== Cricetulus griseus I79_002147 – Eukaryotic peptide chain release factor GTP-binding subunit ERF3B [G3GWM0] ==

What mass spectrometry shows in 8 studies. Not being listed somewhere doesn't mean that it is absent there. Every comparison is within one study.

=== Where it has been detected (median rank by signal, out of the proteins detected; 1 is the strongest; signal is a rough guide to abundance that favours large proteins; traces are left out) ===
CHO-K1 cells — no. 350 of 3700 (4 studies, 290 to 1000)
V79 cells — no. 490 of 2200 (1 study)
CHO-K1GS cells — no. 1600 of 4700 (1 study)
CHO cells — no. 820 of 1200 (1 study)

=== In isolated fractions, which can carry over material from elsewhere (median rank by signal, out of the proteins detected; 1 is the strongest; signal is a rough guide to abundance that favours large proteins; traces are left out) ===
CHO cells, subcellular fractions pooled — no. 640 of 4600 (1 study)
CHO cells, culture medium — no. 380 of 1400 (1 study)